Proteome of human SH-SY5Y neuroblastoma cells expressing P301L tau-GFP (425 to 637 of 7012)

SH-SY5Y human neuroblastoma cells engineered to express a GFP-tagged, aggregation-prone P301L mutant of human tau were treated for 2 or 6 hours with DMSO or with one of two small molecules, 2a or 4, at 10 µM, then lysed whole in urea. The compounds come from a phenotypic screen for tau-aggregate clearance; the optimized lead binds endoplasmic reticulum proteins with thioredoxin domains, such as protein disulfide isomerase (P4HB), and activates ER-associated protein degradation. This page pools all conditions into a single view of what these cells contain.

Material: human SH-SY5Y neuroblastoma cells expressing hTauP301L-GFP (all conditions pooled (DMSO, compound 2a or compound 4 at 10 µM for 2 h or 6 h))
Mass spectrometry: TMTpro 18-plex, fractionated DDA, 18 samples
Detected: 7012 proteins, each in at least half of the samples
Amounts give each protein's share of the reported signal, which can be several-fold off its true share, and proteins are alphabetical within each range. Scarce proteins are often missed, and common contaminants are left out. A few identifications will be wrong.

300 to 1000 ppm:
ATP-binding cassette sub-family E member 1 (ABCE1)
ATP-binding cassette sub-family F member 1 (ABCF1)
3-ketoacyl-CoA thiolase, mitochondrial (ACAA2)
Apoptotic chromatin condensation inducer in the nucleus (ACIN1)
Cytosolic acyl coenzyme A thioester hydrolase (ACOT7)
Actin-related protein 2 (ACTR2)
Neuroblast differentiation-associated protein AHNAK (AHNAK)
Aminoacyl tRNA synthase complex-interacting multifunctional protein 1 (AIMP1)
A-kinase anchor protein 12 (AKAP12)
Delta-1-pyrroline-5-carboxylate synthase (ALDH18A1)
Probable RNA/DNA demethylase ALKBH6 (ALKBH6)
Coatomer subunit delta (ARCN1)
Asparagine synthetase [glutamine-hydrolyzing] (ASNS)
Sodium/potassium-transporting ATPase subunit alpha-1 (ATP1A1)
Sarcoplasmic/endoplasmic reticulum calcium ATPase 2 (ATP2A2)
ATP synthase peripheral stalk subunit d, mitochondrial (ATP5PD)
V-type proton ATPase catalytic subunit A (ATP6V1A)
Bcl-2-associated transcription factor 1 (BCLAF1)
Mitotic checkpoint protein BUB3 (BUB3)
eIF5-mimic protein 2 (BZW1)
Caprin-1 (CAPRIN1)
F-actin-capping protein subunit beta (CAPZB)
Carbonyl reductase [NADPH] 1 (CBR1)
Hsp90 co-chaperone Cdc37 (CDC37)
Cell division control protein 42 homolog (CDC42)
Cell division cycle 5-like protein (CDC5L)
Cyclin-dependent kinase 1 (CDK1)
Centrosomal protein of 170 kDa (CEP170)
Anamorsin (CIAPIN1)
Clathrin light chain A (CLTA)
CCHC-type zinc finger nucleic acid binding protein (CNBP)
Calponin-3 (CNN3)
CCR4-NOT transcription complex subunit 1 (CNOT1)
Coatomer subunit beta (COPB1)
Coronin-1C (CORO1C)
Cytochrome c oxidase subunit 4 isoform 1, mitochondrial (COX4I1)
CTP synthase 1 (CTPS1)
Cullin-1 (CUL1)
Dopamine beta-hydroxylase (DBH)
ATP-dependent RNA helicase DDX18 (DDX18)
ATP-dependent RNA helicase DDX19A (DDX19A/DDX19B)
Probable ATP-dependent RNA helicase DDX23 (DDX23)
ATP-dependent RNA helicase DDX42 (DDX42)
Protein DEK (DEK)
ATP-dependent RNA helicase DHX30 (DHX30)
DnaJ homolog subfamily A member 1 (DNAJA1)
DnaJ homolog subfamily C member 8 (DNAJC8)
Dynamin-1-like protein (DNM1L)
Dedicator of cytokinesis protein 7 (DOCK7)
Dipeptidyl peptidase 3 (DPP3)
Dihydropyrimidinase-related protein 4 (DPYSL4)
Enoyl-CoA hydratase, mitochondrial (ECHS1)
Eukaryotic translation initiation factor 2A (EIF2A)
Eukaryotic translation initiation factor 2 subunit 1 (EIF2S1)
Eukaryotic translation initiation factor 2 subunit 2 (EIF2S2)
Eukaryotic translation initiation factor 2 subunit 3 (EIF2S3/EIF2S3B)
Eukaryotic translation initiation factor 3 subunit B (EIF3B)
Eukaryotic translation initiation factor 3 subunit D (EIF3D)
Eukaryotic translation initiation factor 3 subunit L (EIF3L)
Eukaryotic translation initiation factor 4 gamma 2 (EIF4G2)
Eukaryotic translation initiation factor 4H (EIF4H)
Eukaryotic translation initiation factor 5B (EIF5B)
Gamma-enolase (ENO2)
Enhancer of rudimentary homolog (ERH)
Endoplasmic reticulum resident protein 29 (ERP29)
S-formylglutathione hydrolase (ESD)
Eukaryotic peptide chain release factor subunit 1 (ETF1)
Phenylalanine--tRNA ligase beta subunit (FARSB)
Ubiquitin-like FUBI-ribosomal protein eS30 fusion protein (FAU)
Farnesyl pyrophosphate synthase (FDPS)
Flap endonuclease 1 (FEN1)
Far upstream element-binding protein 3 (FUBP3)
Rab GDP dissociation inhibitor alpha (GDI1)
Elongation factor G, mitochondrial (GFM1)
Glutamate dehydrogenase 1, mitochondrial (GLUD1/GLUD2)
Guanine nucleotide-binding protein G(I)/G(S)/G(T) subunit beta-2 (GNB2)
GTP-binding protein 4 (GTPBP4)
Hepatoma-derived growth factor (HDGF)
Heterogeneous nuclear ribonucleoprotein F (HNRNPF)
Heterogeneous nuclear ribonucleoprotein H3 (HNRNPH3)
Heterogeneous nuclear ribonucleoprotein U-like protein 1 (HNRNPUL1)
Heterochromatin protein 1-binding protein 3 (HP1BP3)
3-hydroxyacyl-CoA dehydrogenase type-2 (HSD17B10)
E3 ubiquitin-protein ligase HUWE1 (HUWE1)
Isoleucine--tRNA ligase, mitochondrial (IARS2)
Insulin-like growth factor 2 mRNA-binding protein 3 (IGF2BP3)
Interleukin enhancer-binding factor 2 (ILF2)
Inosine-5'-monophosphate dehydrogenase 2 (IMPDH2)
Importin-7 (IPO7)
Importin-9 (IPO9)
UPF0606 protein KIAA1549 (KIAA1549)
Kinesin heavy chain isoform 5C (KIF5C)
Importin subunit alpha-1 (KPNA2)
Lon protease homolog, mitochondrial (LONP1)
Putative RNA-binding protein Luc7-like 2 (LUC7L2)
Microtubule-actin cross-linking factor 1, isoforms 1/2/3/4/5 (MACF1)
Core histone macro-H2A.2 (MACROH2A2)
Microtubule-associated protein 2 (MAP2)
Microtubule-associated protein 4 (MAP4)
Macrophage migration inhibitory factor (MIF)
Proliferation marker protein Ki-67 (MKI67)
Exosome RNA helicase MTR4 (MTREX)
Asparagine--tRNA ligase, cytoplasmic (NARS1)
Condensin complex subunit 1 (NCAPD2)
Ubiquitin-like protein NEDD8 (NEDD8)
Nestin (NES)
NAD(P) transhydrogenase, mitochondrial (NNT)
Nucleolar and coiled-body phosphoprotein 1 (NOLC1)
Nucleolar protein 56 (NOP56)
Vesicle-fusing ATPase (NSF)
RNA cytosine C(5)-methyltransferase NSUN2 (NSUN2)
Nuclear migration protein nudC (NUDC)
Nuclear pore complex protein Nup205 (NUP205)
Nuclear pore complex protein Nup93 (NUP93)
Obg-like ATPase 1 (OLA1)
Polyadenylate-binding protein 4 (PABPC4)
Platelet-activating factor acetylhydrolase IB subunit beta (PAFAH1B1)
28 kDa heat- and acid-stable phosphoprotein (PDAP1)
Protein RRP5 homolog (PDCD11)
Protein disulfide-isomerase A6 (PDIA6)
Sister chromatid cohesion protein PDS5 homolog B (PDS5B)
Prefoldin subunit 2 (PFDN2)
Prefoldin subunit 5 (PFDN5)
ATP-dependent 6-phosphofructokinase, muscle type (PFKM)
Profilin-2 (PFN2)
Phosphoglycerate mutase 1 (PGAM1)
6-phosphogluconate dehydrogenase, decarboxylating (PGD)
Phosphoglucomutase-1 (PGM1)
Pinin (PNN)
DNA-directed RNA polymerase II subunit RPB1 (POLR2A)
NADPH--cytochrome P450 reductase (POR)
Peptidyl-prolyl cis-trans isomerase D (PPID)
Protein arginine N-methyltransferase 1 (PRMT1)
Pre-mRNA-processing factor 19 (PRPF19)
Proteasome subunit alpha type-1 (PSMA1)
Proteasome subunit alpha type-3 (PSMA3)
26S proteasome regulatory subunit 7 (PSMC2)
26S proteasome regulatory subunit 6A (PSMC3)
26S proteasome regulatory subunit 6B (PSMC4)
26S proteasome regulatory subunit 8 (PSMC5)
26S proteasome regulatory subunit 10B (PSMC6)
Paraspeckle component 1 (PSPC1)
Poly(U)-binding-splicing factor PUF60 (PUF60)
Glycogen phosphorylase, brain form (PYGB)
Glutamine--tRNA ligase (QARS1)
Ras-related protein Rab-10 (RAB10)
Ras-related protein Rab-6A (RAB6A)
UV excision repair protein RAD23 homolog B (RAD23B)
Ran GTPase-activating protein 1 (RANGAP1)
ATP-dependent DNA helicase Q5 (RECQL5)
Replication factor C subunit 4 (RFC4)
Transforming protein RhoA (RHOA)
RING finger protein 150 (RNF150/RNF130)
Replication protein A 70 kDa DNA-binding subunit (RPA1)
Large ribosomal subunit protein uL22 (RPL17)
Large ribosomal subunit protein eL22 (RPL22)
Large ribosomal subunit protein eL29 (RPL29)
Large ribosomal subunit protein eL30 (RPL30)
Large ribosomal subunit protein eL36 (RPL36)
Large ribosomal subunit protein eL37 (RPL37)
Large ribosomal subunit protein eL38 (RPL38)
Large ribosomal subunit protein uL6 (RPL9)
Small ribosomal subunit protein eS10 (RPS10)
Small ribosomal subunit protein uS12 (RPS23)
Ubiquitin-ribosomal protein eS31 fusion protein (RPS27A/UBB/UBC)
Small ribosomal subunit protein eS28 (RPS28)
Ribonucleoside-diphosphate reductase large subunit (RRM1)
Ribosomal L1 domain-containing protein 1 (RSL1D1)
SUMO-activating enzyme subunit 1 (SAE1)
Small COPII coat GTPase SAR1A (SAR1A)
Spliceosome associated factor 3, U4/U6 recycling protein (SART3)
Secernin-1 (SCRN1)
Protein transport protein Sec31A (SEC31A)
Septin-11 (SEPTIN11)
Splicing factor 3A subunit 1 (SF3A1)
Splicing factor 3A subunit 3 (SF3A3)
Mitochondrial 2-oxoglutarate/malate carrier protein (SLC25A11)
Electrogenic aspartate/glutamate antiporter SLC25A13, mitochondrial (SLC25A13)
ADP/ATP translocase 2 (SLC25A5)
SWI/SNF-related matrix-associated actin-dependent regulator of chromatin subfamily A member 4 (SMARCA4)
Sorbitol dehydrogenase (SORD)
Signal recognition particle subunit SRP54 (SRP54)
Signal recognition particle subunit SRP68 (SRP68)
Signal recognition particle subunit SRP72 (SRP72)
Serine/arginine-rich splicing factor 9 (SRSF9)
Single-stranded DNA-binding protein, mitochondrial (SSBP1)
Hsc70-interacting protein (ST13/ST13P5/ST13P4)
Transcription elongation factor SPT5 (SUPT5H)
Tubulin-specific chaperone A (TBCA)
Tubulin-folding cofactor B (TBCB)
Transcription elongation regulator 1 (TCERG1)
Transcription factor A, mitochondrial (TFAM)
Talin-2 (TLN2)
DNA topoisomerase 2-alpha (TOP2A)
Tripeptidyl-peptidase 2 (TPP2)
Transformer-2 protein homolog beta (TRA2B)
Heat shock protein 75 kDa, mitochondrial (TRAP1)
Tubulin beta chain (TUBB)
Tubulin beta-3 chain (TUBB3)
SUMO-activating enzyme subunit 2 (UBA2)
Ubiquitin-conjugating enzyme E2 variant 2 (UBE2V2)
Nucleolar transcription factor 1 (UBTF)
UDP-glucose:glycoprotein glucosyltransferase 1 (UGGT1)
Uridine 5'-monophosphate synthase (UMPS)
Regulator of nonsense transcripts 1 (UPF1)
Ubiquitin carboxyl-terminal hydrolase 5 (USP5)
Prefoldin subunit 3 (VBP1)
Non-selective voltage-gated ion channel VDAC1 (VDAC1)
Tryptophan--tRNA ligase, cytoplasmic (WARS1)
WD repeat-containing protein 1 (WDR1)
Exportin-5 (XPO5)
5'-3' exoribonuclease 2 (XRN2)
YLP motif-containing protein 1 (YLPM1)